Ugt3a1 – UDP-glucuronosyltransferase 3A1, Mus musculus [Q3UP75]

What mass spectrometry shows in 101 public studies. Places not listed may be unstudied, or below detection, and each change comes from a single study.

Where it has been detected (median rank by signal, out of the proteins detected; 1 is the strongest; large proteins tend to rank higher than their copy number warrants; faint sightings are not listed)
• kidney; #1000 of 4600 (26 studies, middle half 760 to 1100)
• hepatocytes; #1100 of 4900 (4 studies, 690 to 1400)
• kidney tubules; #1400 of 6100 (2 studies, 1200 to 1500)
• kidney cortex; #880 of 1700 (1 study)
• liver; #1700 of 5100 (67 studies, middle half 1200 to 2200)
• primary hepatocytes; #1700 of 4900 (2 studies, 810 to 2500)
• glomeruli; #3200 of 9700 (1 study)
• kidney glomerulus; #5300 of 8800 (1 study)

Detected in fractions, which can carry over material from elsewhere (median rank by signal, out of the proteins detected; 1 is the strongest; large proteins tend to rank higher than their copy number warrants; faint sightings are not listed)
• kidney, integral membranes; #170 of 1700 (1 study)
• liver, cytoplasm; #760 of 6600 (1 study)
• lung, nuclear extract; #1200 of 7400 (1 study)
• liver, mitochondria; #710 of 2600 (2 studies, 620 to 800)
• kidney, nuclear extract; #1200 of 7200 (1 study)
• liver, nuclear extract; #1600 of 6500 (1 study)

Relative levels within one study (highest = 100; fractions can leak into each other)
• kidney 100, liver 40, brain 15
• kidney 100
• kidney 100, liver 54, brain 20
• kidney 100, liver 37

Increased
• 4 weeks vs 1 week of age — kidney of C57BL/6J mice — 39-fold (n=10)
• high-fat diet vs normal chow diet — liver of adult male C57BL/6J mice — 1.7-fold (n=2)
• 4 weeks vs 1 week of age — liver of C57BL/6J mice — 2.2-fold (n=10)
• lanifibranor (30 mg/kg, 21 days) vs vehicle — liver of female Lal-/- (lysosomal acid lipase-deficient) mice — 3.6-fold (n=4)
• p62 S351A knock-in vs p62 wild type, both with hepatocyte Atg7 knockout — cytoplasmic fraction of livers from 3-month-old C57BL/6 mice — 2.3-fold
• p62 T352A knock-in vs p62 wild type, both with hepatocyte Atg7 knockout — cytoplasmic fraction of livers from 3-month-old C57BL/6 mice — 3.3-fold
• 24 h 2D culture of primary hepatocytes vs whole liver — primary hepatocytes isolated from liver of adult male C57BL/6NTac mice and 2D-cultured vs liver of adult male C57BL/6NTac mice — 2.3-fold (n=8)

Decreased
• unilateral ureteral obstruction vs sham operation — kidney of adult mice — 120-fold (n=5)
• Apc/Smad4 intestinal cancer cachexia vs wild-type littermates, females — liver of C57BL/6N-background mice — 2.4-fold (n=2)
• Apc/Smad4 intestinal cancer cachexia vs wild-type littermates, males — liver of C57BL/6N-background mice — 1.7-fold (n=2)
• SEKI melanoma xenograft cachexia vs tumour-free controls, females — liver of BALB/c nude mice — 3.4-fold (n=2)
• CCl4 vs olive oil control — liver of male C57BL/6 mice — 1.7-fold (n=3)
• hepatocyte Tsc1 knockout with RagA GTP vs wild type — livers of adult female mice after 24 h fasting — 2.1-fold (n=4)
• advanced NASH (fibrotic) vs normal — liver of mice — 1.8-fold (n=8)
• liver-specific Lonp1 knockout vs wild type — liver of mice — 8.3-fold (n=3)
• hepatocyte-specific Atg7 knockout vs control — cytoplasmic fraction of livers from 3-month-old C57BL/6 mice — 2.3-fold
• C26 tumour-bearing cachexia vs PBS control, both vehicle-treated — liver of adult male CD2F1 mice — 1.6-fold (n=4)
• long-acting glucagon analogue vs vehicle, chow diet — liver of mice — 3.9-fold (n=4)

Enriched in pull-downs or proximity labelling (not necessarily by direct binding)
• RACK2 pull-down vs beads without RACK2 — pull-downs with avidin beads from mouse liver lysate — 52-fold (n=2)
• RACK2 pull-down vs beads without RACK2, both with 10 uM KIKIC peptide — pull-downs with avidin beads from mouse liver lysate — 2.3-fold (n=2)

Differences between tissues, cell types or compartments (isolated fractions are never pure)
• kidney vs brain — Mus musculus — 6.5-fold higher (n=2)
• kidney vs brain — Mus musculus — 5-fold higher (n=2)
• kidney vs liver, ZT4 — Mus musculus nuclear extract — 1.5-fold higher (n=3)
• kidney vs liver, ZT7 — Mus musculus nuclear extract — 2.1-fold higher (n=3)
• kidney vs liver, ZT10 — Mus musculus nuclear extract — 3.8-fold higher (n=3)
• lobule layer 8 vs lobule layer 1 — hepatocytes sorted by CD73 and E-cadherin from mouse liver — 2.1-fold lower (n=5)
• liver vs brain — Mus musculus — 2.7-fold higher (n=2)
• lung vs kidney — Mus musculus — quantified only in kidney (n=3)
• lung vs liver, ZT7 — Mus musculus nuclear extract — quantified only in Liver ZT7 (n=3)
• lung vs liver, ZT10 — Mus musculus nuclear extract — quantified only in Liver ZT10 (n=3)